Newborn mouse kidney metabolites after Tsc1 deletion in nephron progenitors

Tsc1 encodes hamartin, which partners with tuberin to hold the small GTPase Rheb inactive and so restrain mTORC1. Here Tsc1 was deleted in Six2-positive nephron progenitors, which give rise to most of the nephron. This causes mTORC1 overactivity and proximal tubule-derived kidney cysts that are already visible before birth. Whole kidneys from knockout and floxed control pups were compared on the day of birth, with vehicle given to the mothers during pregnancy.

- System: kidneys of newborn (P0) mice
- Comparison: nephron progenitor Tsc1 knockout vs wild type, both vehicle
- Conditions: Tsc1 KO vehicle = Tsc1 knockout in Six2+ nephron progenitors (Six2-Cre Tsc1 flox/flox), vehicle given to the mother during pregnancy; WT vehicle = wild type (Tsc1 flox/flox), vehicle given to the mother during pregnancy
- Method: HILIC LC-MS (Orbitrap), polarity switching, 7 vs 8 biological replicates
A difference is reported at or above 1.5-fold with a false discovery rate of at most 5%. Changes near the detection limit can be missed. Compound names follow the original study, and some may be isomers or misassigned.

Of 275 compounds compared, 11 were higher and 23 lower in “Tsc1 KO vehicle” than in “WT vehicle”.

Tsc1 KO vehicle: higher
- 5-Aminolevulinic acid [2.2x]
- Levodopa [2.2x]
- Glutathione disulfide [2x]
- TMP [1.8x]
- UMP [1.8x]
- CMP [1.7x]
- dCMP [1.7x]
- UDP-glucose or UDP-galactose [1.6x]
- Glycerophosphocholine [1.6x]
- Betaine [1.5x]
- UDP-glucuronic acid [1.5x]

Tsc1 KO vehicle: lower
- Xanthosine monophosphate [9.1x]
- Galacturonic acid [5.3x]
- Guanidinosuccinic acid or N-Amidinoaspartic acid [4.7x]
- Phenylpyruvic acid [3.9x]
- N-Acetylglutamine [3.8x]
- N-Acetylneuraminic acid [3.6x]
- 4-Hydroxyphenylpyruvic acid [2.6x]
- 5-Hydroxylysine [2.6x]
- O-Succinylhomoserine [2.4x]
- N-alpha-Acetyllysine [2.4x]
- N-Acetylleucine [2.4x]
- Glutarylcarnitine [2.3x]
- N-Acetylglucosamine [2.1x]
- Cystine [2x]
- gamma-Glutamylcysteine [1.9x]
- Kynurenic acid [1.9x]
- Urocanic acid [1.7x]
- N-Acetylglucosaminylamine [1.7x]
- 2-Oxoglutaric acid [1.6x]
- N-Acetylasparagine [1.6x]
- Pyroglutamic acid [1.5x]
- Succinyladenosine [1.5x]
- CAR 3:0 [1.5x]

Pyrimidine nucleotides such as UMP, CMP, TMP and dCMP, along with glutathione disulfide, are higher in knockout kidneys. Xanthosine monophosphate falls sharply, as do several N-acetylated amino acids, cystine and gamma-glutamylcysteine. Cystic knockout kidneys have a different cell make-up from controls, so part of the difference may reflect altered tissue composition.